**Fbxo21 – F-box only protein 21 in Mus musculus [Q8VDH1]**

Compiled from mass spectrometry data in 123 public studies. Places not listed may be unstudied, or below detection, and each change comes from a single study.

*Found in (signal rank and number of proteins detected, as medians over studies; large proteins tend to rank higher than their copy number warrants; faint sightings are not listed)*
visceral adipose tissue — rank 1000 of 8700 (1 study)
primary neurons — rank 1300 of 9200 (1 study)
spinal cord stem cell cultures — rank 1300 of 4900 (1 study)
subcutaneous adipose tissue — rank 1700 of 6200 (2 studies, 830 to 2500)
mini-oocytes — rank 1900 of 6000 (1 study)
testis — rank 2100 of 7200 (5 studies, 1100 to 3400)
spinal cord macrophages — rank 2500 of 8400 (1 study)
neural stem cells — rank 2400 of 6500 (2 studies, 1100 to 3700)
microglia — rank 2800 of 8500 (2 studies, 2600 to 3000)
anterior presomitic mesoderm — rank 2900 of 7500 (1 study)
spermatogonia — rank 2900 of 7300 (1 study)
cortical neurons (Mus musculus with West Nile virus) — rank 2400 of 4800 (1 study)
striatum — rank 3200 of 7800 (3 studies, 3100 to 4900)
hippocampal CA pyramidal cell layer — rank 2200 of 3800 (1 study)
posterior presomitic mesoderm — rank 3100 of 7400 (1 study)
embryonic cerebral cortex — rank 2900 of 6200 (2 studies, 2400 to 3400)
small cell lung cancer cells — rank 2800 of 5700 (1 study)
spermatocytes — rank 3200 of 7000 (1 study)
full-grown oocytes — rank 2500 of 4200 (1 study)
somites — rank 3400 of 7500 (1 study)
head — rank 3000 of 5800 (1 study)
embryo — rank 3000 of 5700 (1 study)
hippocampus — rank 2900 of 5400 (14 studies, middle half 2300 to 3600)
cortical neurons — rank 3000 of 5800 (4 studies, 2800 to 3700)
dentate gyrus granule cell layer — rank 2500 of 3700 (1 study)
ML-1 cells — rank 3400 of 7000 (1 study)
gastruloids — rank 3000 of 5000 (1 study)
nucleus accumbens — rank 3200 of 5400 (1 study)
oocytes — rank 3100 of 4700 (2 studies, 2500 to 3700)
muscle stem cells — rank 3700 of 6900 (1 study)
hippocampal neurons — rank 3900 of 7300 (2 studies, 3500 to 4300)
cultured hippocampal neurons — rank 3000 of 4400 (1 study)
neocortex — rank 3300 of 5100 (1 study)
midbrain — rank 3300 of 5100 (1 study)
prefrontal cortex — rank 3700 of 6200 (1 study)
embryo head — rank 4100 of 7400 (1 study)
cerebral cortex — rank 3900 of 6800 (6 studies, 1600 to 4800)
podocytes — rank 4100 of 7400 (1 study)
cerebellum — rank 3900 of 6500 (2 studies, 3600 to 4100)
spinal cord neural stem cells — rank 3500 of 5400 (1 study)
Hepa 1-6 cells — rank 4400 of 7800 (1 study)
liver — rank 4100 of 6900 (16 studies, middle half 3500 to 4400)
embryonic stem cells — rank 4300 of 7200 (5 studies, 3400 to 4600)
spinal cord — rank 4200 of 6900 (1 study)
brain — rank 4200 of 6700 (17 studies, middle half 3700 to 4800)
hypothalamus — rank 4200 of 6800 (2 studies, 3800 to 4500)
kidney — rank 4800 of 8700 (2 studies, 3500 to 6100)
thalamus — rank 4800 of 8800 (1 study)
embryonic fibroblasts — rank 5500 of 8900 (2 studies, 4800 to 6100)
stomach — rank 5100 of 7700 (1 study)
glomeruli — rank 6000 of 9700 (1 study)

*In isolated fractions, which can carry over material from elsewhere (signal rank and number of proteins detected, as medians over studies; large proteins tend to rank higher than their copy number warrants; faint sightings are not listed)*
hippocampus, synaptosomes — rank 830 of 5000 (1 study)
hippocampus, cytosol — rank 1700 of 7800 (1 study)

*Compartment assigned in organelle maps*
cytoplasm — liver

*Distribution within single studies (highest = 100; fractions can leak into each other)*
brain 100, liver 89, kidney 52
fractions of neural stem cells: cytosol 100, whole 59, nucleus 17

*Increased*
primary B cells from mouse lymph nodes; activated vs naive: quantified only in Activated control (n=3)
splenic CD23+ B cells from mice, purified and stimulated in vitro; TLR9 ligand added vs none, in wild-type B cells stimulated with anti-IgM and anti-CD40: 1.7-fold (n=4)
splenic CD23+ B cells from mice, purified and stimulated in vitro; TLR9 ligand added vs none, in Rock1 knockout B cells stimulated with anti-IgM and anti-CD40: 2.1-fold (n=4)
CD8+ T cells from wild-type mice; CD3/CD28 stimulation for 48 h vs not stimulated, Foxk1 knockout: 2.1-fold (n=4)
mouse embryonic fibroblasts and early iPSC colonies during reprogramming with Yamanaka factors; day 3 vs day 0 of reprogramming, CYLD-deficient: 1.9-fold (n=3)
mouse E14Tg2a embryonic stem cells; 2iL to serum/LIF for 3 days vs 2iL: 1.7-fold (n=3)
mouse embryonic stem cell-derived gastruloids; 48 h vs 0 h: 1.6-fold (n=3)
hearts of adult C57BL/6J mice; Alpk3 W1538X mutant (control AAV9) vs wild type: 1.8-fold (n=5)
mouse kidney medullary (KM) cells; ethanol vs untreated, in Bbs4 knockout cells: quantified only in Bbs4 KO EtOH (n=3)
cytoplasmic fraction of livers from 3-month-old C57BL/6 mice; hepatocyte-specific Atg7 knockout vs control: 2.2-fold
mouse MH22a hepatoma cells; tirapazamine-resistant subline (kept in 5 µM tirapazamine) vs parental line: 2.2-fold (n=3)
oocyte-like cells (mini-oocytes) induced in culture from mouse embryonic stem cells vs fully grown oocytes collected from ovaries of mice; 4F mini-oocytes (day 21) vs in vivo fully grown oocytes: 1.8-fold (n=3)
subcutaneous white adipose tissue of adult male C57BL/6 mice; high-fat diet vs control diet: 1.6-fold (n=6)

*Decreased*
mouse Ba/F3 cells expressing FLT3-ITD with the insertion in the juxtamembrane domain; quizartinib (24 h) vs untreated: 2.4-fold (n=4)
mouse Ba/F3 cells expressing FLT3-ITD with the insertion in the tyrosine kinase domain; quizartinib (24 h) vs untreated: 1.9-fold (n=4)
distal colon of mice; treated vs untreated: 1.8-fold (n=8)
immortalized mouse embryonic fibroblasts; Clpp knockout vs control, both with non-targeting siRNA: quantified only in control (n=3)
immortalized mouse embryonic fibroblasts; Clpp knockout plus Lonp1 knockdown vs control: quantified only in control (n=3)
mouse EPP2 pancreatic cancer cells with doxycycline-induced Cas9; Ctu1 knockout vs control, both with 50 nM rapamycin: 1.7-fold (n=5)
mouse EPP2 pancreatic cancer cells with doxycycline-induced Cas9; 50 nM rapamycin (40 h) vs DMSO in Ctu1 knockout cells: 1.6-fold (n=5)
medium conditioned for 24 h by gonadal white adipose tissue adipocytes from high-fat-diet-fed mice; medium from Atg7 knockout adipocytes vs medium from wild type adipocytes, both on high-fat diet: 1.8-fold (n=4)
mouse Hepa1-6 hepatoma cells; 6-AN/Cys@ZIF-8 (24 h) vs untreated: 2.1-fold (n=4)
primary hepatocytes isolated from mouse liver, cultured; Lrrc58 siRNA A vs scramble siRNA: 1.4-fold (n=5)
primary hepatocytes isolated from mouse liver, cultured; Lrrc58 siRNA B vs scramble siRNA: 1.6-fold (n=5)
mouse oocytes and preimplantation embryos; late 2-cell embryo vs late 1-cell embryo: 7-fold (n=3)
liver of male C57BL/6 mice; CCl4 vs olive oil control: 1.3-fold (n=3)
liver tissue of adult male C57BL/6N mice on a chow diet; IMT vs vehicle, both on a chow diet: 2-fold (n=3)
liver of mice; liver-specific Lonp1 knockout vs wild type: 1.5-fold (n=3)
liver of adult male CD2F1 mice; C26 tumour-bearing cachexia vs PBS control, both vehicle-treated: 1.9-fold (n=4)
proximal colon of mice; treated vs untreated: 1.6-fold (n=8)
RAW264.7-Dox-Cas9 mouse macrophage cells with Cas9 induced by doxycycline; LPS vs untreated, in ROSA control knockout cells: 1.9-fold (n=3)
sorted male germ cells from mouse testis; zygotene vs leptotene spermatocytes: 2.9-fold (n=3)
sorted male germ cells from mouse testis; early pachytene vs zygotene spermatocytes: 2-fold (n=3)

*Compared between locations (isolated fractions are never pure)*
extracellular vesicles from mouse 4T1 breast cancer cells; MoVes vs small EVs: 16-fold higher (n=3)
Mus musculus; kidney vs brain: 1.9-fold lower (n=2)
mouse neural stem cells; nucleus vs whole cell input: 3.4-fold lower (n=4)
mouse neural stem cells; nucleus vs cytosol: 5.7-fold lower (n=4)